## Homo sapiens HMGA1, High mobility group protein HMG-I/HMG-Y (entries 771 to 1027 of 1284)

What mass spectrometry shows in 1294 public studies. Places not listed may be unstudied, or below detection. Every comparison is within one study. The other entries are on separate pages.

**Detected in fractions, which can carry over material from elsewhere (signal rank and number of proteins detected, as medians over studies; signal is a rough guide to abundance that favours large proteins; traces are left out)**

ASC52telo cells, extracellular vesicles; #320 of 3700 (1 study)
HaCaT cells, culture medium; #200 of 1300 (1 study)
HEK293F cells, nucleus; #390 of 5100 (1 study)
breast cancer cell lines, culture medium; #210 of 1500 (1 study)
HEK293 cells, nucleus; #210 of 1200 (1 study)
3D bone model, culture medium; #310 of 2300 (1 study)
HEK293 cells, Sarkosyl-soluble fraction; #380 of 3300 (1 study)
HCT116 cells, membranes; #380 of 3100 (2 studies, 340 to 420)
breast, extracellular matrix; #160 of 540 (1 study)
dental pulp stem cells, culture medium; #350 of 2300 (1 study)
HEK293 cells, nucleoplasm; #440 of 3700 (2 studies, 270 to 610)
MIA PaCa-2 cells, culture medium; #370 of 2600 (2 studies, 160 to 580)
cancer-associated fibroblasts, culture medium; #460 of 4100 (1 study)
A549 cells, culture medium; #400 of 2900 (2 studies, 400 to 410)
U2OS cells, chromatin; #460 of 3600 (2 studies, 25 to 890)
SW480 cells, culture medium; #560 of 5100 (1 study)
HT-29 cells, extracellular vesicles; #390 of 2300 (1 study)
T47D cells, mitochondria; #370 of 2100 (1 study)
LoVo cells, culture medium; #380 of 2100 (1 study)
fibroblasts, nucleus (Homo sapiens with Murine respirovirus); #680 of 6600 (1 study)
HBEC34-KT cells, culture medium; #590 of 5000 (1 study)
BxPC-3 cells, extracellular vesicles; #510 of 3600 (2 studies, 94 to 930)
HCT116 cells, extracellular vesicles; #300 of 1200 (2 studies, 190 to 410)
1411H cells, culture medium; #270 of 990 (1 study)
pancreatic cancer cell lines, culture medium; #480 of 2900 (2 studies, 420 to 540)
U2OS cells, mitochondria; #410 of 2100 (1 study)
HEK293T cells, lysosomes; #470 of 2700 (1 study)
neuroblastoma xenograft, plasma membrane; #610 of 4500 (1 study)
BxPC-3 cells, culture medium; #460 of 2600 (1 study)
HEK293 cells, mitochondria; #760 of 7000 (2 studies, 380 to 1100)
fibroblasts, nucleus; #740 of 6600 (1 study)
HEK293 cells, chromatin; #620 of 4500 (1 study)
HEK293F cells, microsomes; #580 of 3500 (1 study)
adipocytes, culture medium; #400 of 1600 (1 study)
umbilical vein endothelial cells, mitochondria; #540 of 2900 (1 study)
A549 cells, late endosomes (Homo sapiens with Influenza A virus); #870 of 7200 (1 study)
JEG-3 cells, extracellular vesicles; #430 of 1600 (1 study)
PANC-1 cells, culture medium; #480 of 2000 (2 studies, 240 to 720)
mesenchymal stromal cells, extracellular vesicles; #510 of 2200 (1 study)
trophectoderm stem cells, nanovesicles; #500 of 2100 (1 study)
COLO 205 cells, culture medium; #530 of 2200 (1 study)
Huh7 cells, nucleus; #760 of 4200 (1 study)
fibroblasts, culture medium; #500 of 1700 (1 study)
COLO 205 cells, extracellular vesicles; #560 of 2100 (1 study)
pancreatic cancer cell lines, cell surface; #730 of 3600 (1 study)
induced pluripotent stem cells, mitochondria-enriched membranes; #730 of 3300 (1 study)
HT-29 cells, culture medium; #600 of 2200 (1 study)
HUVEC, culture medium; #720 of 3100 (1 study)
cerebral cortex, microvessels; #1000 of 6100 (1 study)
bone marrow mesenchymal stromal cells, culture medium; #580 of 1900 (1 study)
nasal epithelial cells, mucus; #820 of 4000 (1 study)
fetal cortex cerebroids, cellular CHAPS-soluble fraction; #680 of 2700 (1 study)
Caco-2 cells, culture medium; #590 of 2000 (1 study)
NGP cells, plasma membrane; #990 of 5500 (1 study)
foreskin fibroblasts, nucleus; #890 of 4500 (1 study)
pancreatic cancer cell lines, nucleus; #730 of 2800 (1 study)
vascular smooth muscle cells, extracellular vesicles; #860 of 3900 (1 study)
IMR-90 cells, soluble fraction; #1200 of 7100 (1 study)
KG-1a cells, SMA-resistant membranes; #740 of 2700 (1 study)
K562 cells, NP-40-soluble fraction; #1100 of 5400 (1 study)
fibroblasts, mitochondria-enriched membranes; #820 of 3100 (1 study)
HCT116 cells, cytoplasm; #780 of 2700 (1 study)
PNT2 cells, membranes; #840 of 3000 (1 study)
16HBE14o- cells, microvesicles (Homo sapiens with Mycobacteroides abscessus); #1000 of 4500 (1 study)
naive pluripotent stem cells, chromatin; #1200 of 5600 (1 study)
iPSC-derived astrocytes, culture medium; #900 of 3100 (1 study)
retina, RIPA buffer extract; #1200 of 4600 (1 study)
colorectal cancer organoids, culture medium; #1100 of 3700 (1 study)
retina, lysis buffer extract; #1200 of 4400 (1 study)
A549 cells, early endosomes (Homo sapiens with Influenza A virus); #1600 of 7400 (1 study)
PC-3 cells, membranes; #1300 of 4600 (1 study)
glioblastoma cells, mitochondria-associated membranes; #1900 of 7500 (1 study)

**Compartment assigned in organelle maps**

nucleus; NCI-H1568 cells, NCI-H1975 cells, HEK293 cells, iNeurons, HCT116 cells
chromatin; U2OS cells, CFBE41o- cells, A549 cells

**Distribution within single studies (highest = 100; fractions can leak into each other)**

thyroid cancer cells 100, pancreas cancer cell lines 80, pleura cancer cell lines 57, upper aerodigestive tract cancer cell lines 54, down to prostate cancer cell lines 10
HCC1954 cells 100, HCC1937 cells 96, HCC70 cells 77, BT-549 cells 55, down to HCC1187 cells 37
SUM149PT cells 100, HCC1143 cells 86, BT-20 cells 71, HCC38 cells 68, down to MDA-MB-157 cells 30
MDA-MB-231 cells 100, HCC1937 cells 45, MDA-MB-468 cells 29, HCC2157 cells 28, down to MDA-MB-453 cells 13
induced pluripotent stem cells 100, cortical neurons 58, neural progenitor cells 14
liver sinusoidal endothelial cells 100, Kupffer cells 44, hepatic stellate cells 26, hepatocytes 5
induced pluripotent stem cells 100, embryoid bodies 88, foreskin fibroblasts 33
embryonic stem cells 100, embryoid bodies 86, foreskin fibroblasts 44
embryonic stem cells 100, embryoid bodies 81, foreskin fibroblasts 46
ECRF24 cells 100, Caki-2 cells 68, Caki-1 cells 40, ACHN cells 26, down to A-498 cells 17
ME-1 cells 100, KG-1 cells 91, THP-1 cells 88, NB4 cells 80, down to OCI-AML3 cells 35
A375 cells 100, RPMI-7951 cells 61, SH-4 cells 38, SK-MEL-1 cells 31, down to G-361 cells 15
MN-60 cells 100, HPB-ALL cells 85, TANOUE cells 82, KARPAS-45 cells 72, down to TALL-104 cells 20
SU.86.86 cells 100, COR-L24 cells 28, KYSE-270 cells 28, TT cells 27
2102Ep cells 100, embryonic stem cells 64, foreskin fibroblasts 41
PNT2 cells membranes 100, SK-BR-3 cells membranes 26
NUGC cells 100, MKN cells 80, HFE cells 50
HUVEC 100, induced pluripotent stem cells 76, iPSC-derived endothelial cells 24
fractions of trophectoderm stem cells: whole 100, nanovesicles 67
CAL-33 cells 100, SK-N-AS cells 66, Jurkat cells 61, HEK293T cells 33
vertebra 100, skull 82, pelvis 37
HCT116 cells 100, RPE1 cells 72, U2OS cells 63, HEK293T cells 18
HLF cells 100, PH5CH hepatocytes 92, HLE cells 82, PLC/PRF/5 cells 76, down to Huh7 cells 16
K562 cells 100, SK-MEL-147 cells 81, A431 cells 79, NCI-H2030 cells 66, down to MCF7 cells 14
colorectal cancer cell lines culture medium 100, lung cancer cell lines culture medium 68, cancer-associated fibroblasts culture medium 50, pancreatic cancer cell lines culture medium 36
HPAC cells 100, Panc 10.05 cells 70, AsPC-1 cells 64, MIA PaCa-2 cells 44, down to SW1990 cells 14
HLF cells 100, PH5CH cells 92, HLE cells 83, PH5CH-LTm cells 81, down to Huh7 cells 16
NBL-S cells 100, NLF cells 45, SH-SY5Y cells 37
astrocytes 100, GIN8 cells 42, GIN28 cells 40, GIN31 cells 19
astrocytes membranes 100, GIN8 cells membranes 11
pancreatic stellate cells 100, PANC-1 and stellate cell co-culture 61, PANC-1 cells 41
pancreatic stellate cells 100, PANC-1 and stellate cell co-culture 31, PANC-1 cells 20
ES-2 cells 100, JHOC-5 cells 54, CaOV3 cells 29, A2780 cells 27, down to IGROV1 cells 4
fractions of neural stem cells: nucleus 100, whole 7, cytosol 3
MDA-MB-231 cells mitochondria 100, MCF-12F cells mitochondria 12, T47D cells mitochondria 10
MDA-MB-231 cells 100, BT-549 cells 10, MCF10A cells 8
fractions of MDA-MB-231 cells: small extracellular vesicles 100, blebbisomes 2, motile vesicles 1, large extracellular vesicles 1

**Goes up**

migrasomes purified from human 786-O renal carcinoma cells; ITM2B knockdown vs control: 1.6-fold (n=3)
human A1847 ovarian cancer cells; dBET6-resistant vs parental: 1.8-fold (n=4)
human A549 cells; PR8 virus with NS1 F103/M106 infection vs mock: 1.8-fold (n=6)
human A673 Ewing sarcoma cells; 3D culture vs 2D adherent culture, control shGFP cells: 1.3-fold (n=3)
human A673 Ewing sarcoma cells with doxycycline-inducible EWSR1-FLI1 shRNA; doxycycline-induced EWSR1-FLI1 knockdown vs untreated: 2.3-fold (n=3)
albumin-depleted amniotic fluid from pregnant women; about 26 weeks vs about 20 weeks of gestation: 2.3-fold (n=7)
albumin-depleted amniotic fluid from pregnant women; about 31-33 weeks vs about 20 weeks of gestation: 2.6-fold (n=7)
primary human brain astrocytes cultured from healthy cortical tissue; SARS-CoV-2 infection vs mock: 2.3-fold (n=3)
primary human brain astrocytes cultured from healthy cortical tissue; HIV-1 and SARS-CoV-2 co-infection vs mock: 2.3-fold (n=3)
brain tissue from human donors; c9+FTLD-TDP vs healthy control: 2.4-fold (n=10)
brain organoids derived from human induced pluripotent stem cells; prototypic OROV BeAn infection vs mock: 1.6-fold (n=3)
surgically resected breast tissue from patients with triple-negative breast cancer; triple-negative breast tumor vs matched adjacent non-tumor tissue: 2.9-fold (n=9)
human BxPC-3 pancreatic ductal adenocarcinoma cells; RS-35d (20 µM, 24 h) vs DMSO vehicle: 1.9-fold (n=3)
colon tissue from colorectal cancer patients; colorectal cancer tumor vs adjacent normal tissue: 3.5-fold (n=45)
cortical neurons differentiated from human induced pluripotent stem cells vs neural progenitor cells differentiated from human induced pluripotent stem cells; neurons vs neural progenitor cells: 3.8-fold (n=6)
cultured human cells (FamC set); Torin plus CK2 inhibitor vs Torin alone: 1.6-fold (n=4)
cultured human cells (FamC set); Torin plus ATR inhibitor vs Torin alone: 1.3-fold (n=4)
microdissected parenchymal regions of pancreas from pancreatic ductal adenocarcinoma patients; neoplastic parenchyma vs histologically healthy acinar parenchyma: 3.7-fold (n=9)
human GSC456 glioblastoma stem cells; YRDC knockdown vs control knockdown, both in high threonine medium: 1.8-fold (n=4)
culture medium of human HaCaT keratinocytes; IL-1β vs vehicle control: 1.6-fold (n=5)
human HCCLM3 hepatocellular carcinoma cells; TGFB1 (10 ng/mL, 48 h) vs untreated: 2.2-fold (n=3)
human HCT116 colon cancer cells; 40 µM berberine vs DMSO control: 2.3-fold (n=3, technical repeats)
mitochondria isolated from human HEK293 cells; YME1L siRNA vs control siRNA, in wild type: 1.7-fold (n=3)
human HEK293T cells; chronic heat stress 39 °C for 1 day vs 37 °C, Hsp90α knockout: 1.6-fold (n=3)
human HEK293T cells; cPDS vs untreated: 1.7-fold (n=5)
hepatic progenitor cells (day 9 of differentiation) derived from human embryonic stem cells; HNF4A DNA-binding domain deletion vs wild type, at day 9: 2.7-fold (n=4)
hepatic progenitor cells (day 9 of differentiation) derived from human embryonic stem cells; HNF4A SUMO consensus motif mutant (K365R, D367A) vs wild type, at day 9: 2.1-fold (n=4)
immature hepatocytes (day 16 of differentiation) derived from human embryonic stem cells; HNF4A DNA-binding domain deletion vs wild type, at day 16: 1.9-fold (n=4)
3D spheroids of primary human hepatocytes; serum-free substitute vs fetal bovine serum at seeding, 1 week culture: 2-fold (n=4)
human HL-60 clone 15 cells; sodium butyrate plus IL-5 (5 days) vs undifferentiated: 1.6-fold (n=4)
human HMC3 microglial cells; Torin2 (24 h) vs DMSO: 1.6-fold (n=3)
human HT-29 colorectal adenocarcinoma cells; 50 µM mitragynine (24 h) vs DMSO vehicle: 1.7-fold (n=5)
human imBMEP-A immortalized bone marrow erythroid progenitor cells; day 7 vs day 0 of differentiation: 2.6-fold (n=8)
NP-40-insoluble fraction of human IMR90 lung fibroblasts; replicative senescent vs proliferative: 1.8-fold (n=4)
NP-40-soluble fraction of human IMR90 lung fibroblasts; replicative senescent vs proliferative: 1.8-fold (n=4)
proliferative early-passage human IMR90 lung fibroblasts; Inflachromene (5 days) vs untreated: 2.3-fold (n=3)
proliferative early-passage human IMR90 lung fibroblasts; hydrogen peroxide (2 h, lysed 24 h later) vs untreated: 1.5-fold (n=3)
human induced pluripotent stem cells 201B7 vs human dermal fibroblasts HDF1388 in culture; iPSC 201B7 vs parental dermal fibroblasts: 4.3-fold (n=3)
small extracellular vesicles from the supernatant of human iPSC-derived astrocytes; JC polyomavirus infection (day 21) vs mock infection: quantified only in JCPyV D21 (n=4)
small extracellular vesicles from the supernatant of human iPSC-derived astrocytes; JC polyomavirus infection (day 28) vs mock infection: quantified only in JCPyV D28 (n=4)
human NGN3-inducible iPSC-derived neurons (NGN3m line) differentiated in culture; day 1 vs day 0 of doxycycline-induced NGN3 differentiation: 1.7-fold (n=3)
human NGN3-inducible iPSC-derived neurons (NGN3m line) differentiated in culture; day 3 vs day 0 of doxycycline-induced NGN3 differentiation: 1.5-fold (n=3)
human Ff-I01 iPSCs differentiated into hepatocyte-like cells in 2D culture; day 9 of differentiation vs day 0 iPSCs: 1.4-fold (n=3)
human K029A melanoma cells; pitavastatin (24 h) vs DMSO, in BRAF-inhibitor resistant cells: 1.4-fold (n=3)
human K029A melanoma cells; chronic BRAF-inhibitor resistant vs parental, both DMSO-treated: 2-fold (n=3)
human K562 cells with SNORD98 gene inactivated; PMA vs untreated, in SNORD98-inactivated cells: 1.7-fold (n=4)
human K562 cells with SNORD91A gene inactivated; PMA vs untreated, in SNORD91A-inactivated cells: 1.6-fold (n=4)
NP-40-soluble proteins of human K562 cells; heat shock (2 h recovery) vs mock shock: 1.4-fold (n=3)
liver tissue from patients with hepatocellular carcinoma; hepatocellular carcinoma tumor vs adjacent non-tumor tissue: 1.8-fold (n=124)
formalin-fixed paraffin-embedded liver tissue from patients with hepatocellular carcinoma; lymphocyte-rich hepatocellular carcinoma vs adjacent normal tissue: 2.1-fold (n=13)
human LNCaP prostate cancer cells grown as 3D organoids in matrix; bicalutamide-resistant vs parental: 1.5-fold (n=4)
human LNCaP prostate cancer cells grown as 3D organoids in matrix; apalutamide-resistant vs parental: 1.7-fold (n=4)
surgically resected lung tissue from lung adenocarcinoma patients; lung adenocarcinoma vs matched adjacent normal lung: 6.5-fold (n=22)
lung tissue of non-small cell lung cancer patients; lung tumor vs normal tumor-adjacent tissue: 3.1-fold (n=25)
human MCF7 breast cancer cells; tamoxifen-resistant (TAMR) vs parental, both serum-starved and unstimulated: 2.8-fold (n=3)
human MCF7 breast cancer cells; tamoxifen-resistant (TAMR) cells with 4-hydroxytamoxifen vs parental cells in normal medium: 2.4-fold (n=3)
serum-free culture medium of human MDA-MB-231 breast cancer cells; palbociclib (7 days) vs DMSO: 1.6-fold (n=3)
human MDA-MB-231 breast cancer cells vs human MCF-10A breast epithelial cells; MDA-MB-231 triple-negative breast cancer cells vs non-tumorigenic MCF-10A cells: 12-fold (n=9)
WHO grade I meningioma tumour tissue from patients; formalin-fixed paraffin-embedded vs fresh frozen preservation: 2-fold (n=8)
human MM.1S multiple myeloma cells; E14 (1 µM, 18 h) vs DMSO: 1.5-fold (n=4)
mitochondria isolated from COX4I1-knockout human MOLM-13 leukemia cells; wild-type COX4I1 cDNA vs empty vector: 1.9-fold (n=3)
monocyte-derived myeloid cells from healthy human blood donors; CAF-induced MDSC vs immature dendritic cells: 1.9-fold (n=3)
human PANC-1 pancreatic carcinoma cells; vvDD-IL2 vaccinia virus infection vs mock: 1.5-fold (n=4)
formalin-fixed paraffin-embedded pancreas tissue from people; acinar cell carcinoma vs normal: 1.8-fold (n=9)
formalin-fixed paraffin-embedded pancreas tissue from people; pancreatoblastoma vs normal: 2.1-fold (n=9)
formalin-fixed paraffin-embedded pancreas tissue from people; pancreatic ductal adenocarcinoma vs normal: 3.6-fold (n=9)
conditioned medium of human pancreatic stellate cells; SHP099 vs DMSO: 2.7-fold (n=3)
human PaTu-8988T pancreatic cancer cells; 5 uM brequinar (24 h) vs DMSO: 1.4-fold (n=3)
human PC3 prostate cancer cells vs human RWPE-1 benign prostate epithelial cells; PC3 prostate cancer cells vs benign RWPE-1 cells, both in MEM: 2-fold (n=3)
human RD-ES Ewing sarcoma cells with doxycycline-inducible EWSR1-FLI1 shRNA; doxycycline-induced EWSR1-FLI1 knockdown vs untreated: 1.9-fold (n=3)
human induced pluripotent stem cell-derived retinal pigment epithelium monolayers; 12 h after enzymatic dissociation vs undissociated monolayer: 1.3-fold (n=3)
in vitro differentiated human SGBS adipocytes; 10 µM TBBPA vs DMSO (8 days): 2.6-fold (n=4)
in vitro differentiated human SGBS adipocytes; 10 µM TCBPA vs DMSO (8 days): 2.1-fold (n=4)
human SH-SY5Y neuroblastoma cells; differentiated vs undifferentiated, wild type: 2.2-fold (n=3)
human SH-SY5Y neuroblastoma cells; retinoic acid then retinoic acid plus TPA in 10% FBS for 6 days vs undifferentiated: 2.7-fold (n=3)
human SH-SY5Y neuroblastoma cells; differentiation for 10 days vs undifferentiated, wild type: 2.3-fold (n=3)
human SKOV3-IP1 ovarian cancer cells; 500 nM decitabine vs untreated: 1.6-fold (n=3)
patient-derived SU-DIPGXIII diffuse midline glioma cells; FB23-2 (8 µM, 24 h) vs DMSO: 1.8-fold (n=3)
human SW1222 colorectal cancer cells; hypoxia vs normoxia, both at pH 6.4: 1.5-fold (n=3)
human SW620 colorectal cancer cells; oxaliplatin vs untreated, both with OGT knockdown: 8.5-fold (n=3)
human THP-1 cells; Semliki Forest virus infection vs mock: 1.7-fold (n=4)
human wild-type THP-1 cells; PMA (24 h) vs untreated: 1.9-fold (n=4)
human CAPN2-knockout THP-1 cells; PMA (24 h) vs untreated, in CAPN2 knockout cells: 1.9-fold (n=4)
PMA-differentiated human THP-1 macrophages vs human THP-1 cells; PMA-differentiated M0 macrophages vs undifferentiated THP-1 monocytes: 6.6-fold (n=3)
human U251 glioblastoma cells under continuous temozolomide treatment; temozolomide for 10 days vs untreated: 2-fold (n=5)
human U-2 OS osteosarcoma cells; 32 °C vs 37 °C in non-silencing control cells: 1.6-fold (n=4)
chromatin fraction of human U2OS cells; H2O2 (60 min) vs untreated: 1.6-fold (n=4)
primary human umbilical vein endothelial cells (HUVEC); 1 mM glyoxal (48 h) vs untreated: 1.6-fold (n=4)
primary human umbilical vein endothelial cells (HUVEC) cultured in vitro; 1 mM glyoxal (48 h) vs untreated: 1.6-fold (n=4)
human UM-Chor1 chordoma cells expressing Cas9; TBXT-inhibiting DARPin D4 vs control DARPin E3_5, both with IGFBP3 knockout: 1.6-fold (n=3)
human WaGa Merkel cell carcinoma cells; TA shRNA knockdown vs no knockdown, both with doxycycline for 9 days: 3.2-fold (n=3)

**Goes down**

human 22Rv1 prostate cancer cells vs human RWPE-1 benign prostate epithelial cells; 22Rv1 prostate cancer cells vs benign RWPE-1 cells, both in MEM: quantified only in RWPE-1 MEM (n=3)
adrenal gland tissue from children; adrenocortical tumour vs normal adrenal tissue: 2.8-fold (n=32)
human ASC/TERT1 adipose-derived mesenchymal stem cells carrying an empty vector; osteogenic induction for 14 days vs growth medium (day 0), mock control cells: 2.4-fold (n=3)
primary B cells isolated from human peripheral blood and cultured; EBV infection (2 days) vs uninfected: 1.4-fold (n=3)
primary B cells isolated from human peripheral blood and cultured; EBV infection (4 days) vs uninfected: 3.4-fold (n=3)
primary B cells isolated from human peripheral blood and cultured; EBV infection (7 days) vs uninfected: 4.2-fold (n=3)
primary B cells isolated from human peripheral blood and cultured; EBV infection (14 days) vs uninfected: 4.6-fold (n=3)
primary B cells isolated from human peripheral blood and cultured; EBV infection (28 days) vs uninfected: 4.4-fold (n=3)
human C3A hepatocellular carcinoma cells; 3D culture vs 2D culture: 1.9-fold (n=3)
human Caki-1 clear cell renal carcinoma cells; ERRα shRNA knockdown vs control shRNA: 1.8-fold (n=3)
human cerebral organoids derived from stem cells; day 43 vs day 0 of differentiation: 3.8-fold (n=4)
human cerebral organoids derived from stem cells; day 70 vs day 0 of differentiation: 4.2-fold (n=4)
human cerebral organoids derived from stem cells; day 120 vs day 0 of differentiation: 3.8-fold (n=4)
10-week cortical organoids differentiated from human induced pluripotent stem cells vs human induced pluripotent stem cells (UCLiOO017-A-1 line); cortical organoids (IDMA medium) vs undifferentiated iPSCs: 2.6-fold (n=3)
10-week cortical organoids differentiated from human induced pluripotent stem cells vs human induced pluripotent stem cells (UCLiOO017-A-1 line); cortical organoids (BrainPhys medium) vs undifferentiated iPSCs: 3.2-fold (n=3)
secreted proteins in conditioned medium of cultured human cells; STM METTL3 inhibitor vs DMSO: 1.6-fold (n=4)
cultured human cells; STM METTL3 inhibitor vs DMSO: 1.9-fold (n=4)
human neural stem cells differentiated in culture for 14 days vs human neural stem cells in culture; 14 days of differentiation (PBS) vs undifferentiated: 1.7-fold (n=3)
conditioned medium of human DiFi colorectal cancer cells; 3D bioreactor vs 2D plate culture, exomeres: 12-fold (n=3)
patient-derived GNS166 glioma stem cells cultured as adherent neural stem cell cultures; 5 µM FRB44 vs untreated: 1.8-fold (n=4)
human H1688 small cell lung cancer cells stably expressing ZsGreen; ADAM12S overexpression vs ZsGreen control: 1.8-fold (n=3)
human HAP1 cells; USP18 knockout vs wild type, both treated with IFN: 1.6-fold (n=3)
human HCC827 lung adenocarcinoma cells; gefitinib-resistant HCC827/GR vs parental HCC827: 3.3-fold (n=3)
human HCT116 colorectal cancer cells; BRG1 knockout after 8 months vs early time point: 1.4-fold (n=2)
human HEK293 cells; COX6B1 knockout vs wild type: 1.5-fold (n=3)
human HEK293 cells; ATP5F1B knockout vs wild type: 1.8-fold (n=3)
human HEK293 cells; SDHA knockout vs control: 1.7-fold (n=3)
human HEK293T cells; MG132 vs DMSO in complete medium: 1.5-fold (n=4)
human HEK293T cells; MG132 vs DMSO in cysteine-free medium: 1.8-fold (n=4)
CD34-positive hematopoietic stem cells from mobilized peripheral blood of healthy donors, expanded in vitro; 14 days on 2D polystyrene vs day 0: 2.5-fold (n=4)
CD34-positive hematopoietic stem cells from mobilized peripheral blood of healthy donors, expanded in vitro; 14 days on 3D PDMS scaffolds vs day 0: 2.6-fold (n=4)
human induced pluripotent stem cells undergoing hepatogenic differentiation; day 12 of hepatogenic differentiation vs day 0 undifferentiated: 2.8-fold (n=4)
human induced pluripotent stem cells undergoing hepatogenic differentiation; day 12 of HC3X differentiation vs day 0 undifferentiated: 3.5-fold (n=4)
human induced pluripotent stem cells undergoing hepatogenic differentiation; day 20 of HC3X differentiation vs day 0 undifferentiated: 3.5-fold (n=4)
human embryonic stem cell-derived skeletal muscle myotubes (GENEA016 line) differentiated in culture; testosterone, follistatin and myokine cocktail combined vs untreated: 1.6-fold (n=3)
human embryonic stem cell-derived skeletal muscle myotubes (GENEA016 line) differentiated in culture; follistatin vs untreated: 1.7-fold (n=3)
NP-40-soluble fraction of human IMR90 lung fibroblasts; replicative senescent vs proliferative, both ATP-supplemented: 1.6-fold (n=4)
human hiPSC-derived Ngn2-induced neurons vs human hiPSCs; Ngn2-induced neurons (18 days) vs hiPSCs: 3-fold (n=2)
human iPSC-derived NGN2-induced glutamatergic neurons; differentiation time point 10 vs time point 1: 2.5-fold (n=2)
H9 human embryonic stem cells differentiating into induced neurons by NGN2 induction; day 2 vs day 0 of neuronal differentiation: 1.7-fold (n=2)
H9 human embryonic stem cells differentiating into induced neurons by NGN2 induction; day 4 vs day 0 of neuronal differentiation: 2.8-fold (n=2)
H9 human embryonic stem cells differentiating into induced neurons by NGN2 induction; day 6 vs day 0 of neuronal differentiation: 3.8-fold (n=2)
H9 human embryonic stem cells differentiating into induced neurons by NGN2 induction; day 8 vs day 0 of neuronal differentiation: 2.3-fold (n=2); this study has 2 more such comparisons
human iPSC-derived cells carrying doxycycline-inducible NGN2, cultured feeder-free; day 7 of neuronal induction vs undifferentiated iPSCs: 1.8-fold (n=3)
human iPSC-derived cells carrying doxycycline-inducible NGN2, cultured feeder-free; day 14 of neuronal induction vs undifferentiated iPSCs: 3-fold (n=3)
decellularized extracellular matrix deposited by iPSC-derived cardiac fibroblasts; pro-fibrotic conditions (no bFGF, higher seeding density) vs control (bFGF): 6.3-fold (n=3)
human iPSC-derived endothelial cells vs human induced pluripotent stem cells; iPSC-derived endothelial cells (day 21) vs undifferentiated iPSCs: 3-fold (n=3)
human induced pluripotent stem cells differentiated into keratinocytes in culture; day 17 of differentiation vs day 0: 3.3-fold (n=5)
human induced pluripotent stem cells differentiated into keratinocytes in culture; passage 0 vs day 17 of differentiation: 2.5-fold (n=5)
human KOLF2.1J iPSCs differentiated into neurons in culture; day 10 of neuronal differentiation vs undifferentiated iPSCs: 2.5-fold (n=5)
human KOLF2.1J iPSCs differentiated into neurons in culture; day 14 of neuronal differentiation vs undifferentiated iPSCs: 3.3-fold (n=5)
human KOLF2.1J iPSCs differentiated into neurons in culture; day 21 of neuronal differentiation vs undifferentiated iPSCs: 4.1-fold (n=5)
human KOLF2.1J iPSCs differentiated into neurons in culture; day 28 of neuronal differentiation vs undifferentiated iPSCs: 3.1-fold (n=5)
human NGN3-inducible iPSC-derived neurons (NGN3m line) differentiated in culture; day 5 vs day 3 of doxycycline-induced NGN3 differentiation: 1.7-fold (n=3)
human Ff-I01 iPSCs differentiated into hepatocyte-like cells in 2D culture; day 13 of differentiation vs day 0 iPSCs: 1.4-fold (n=3)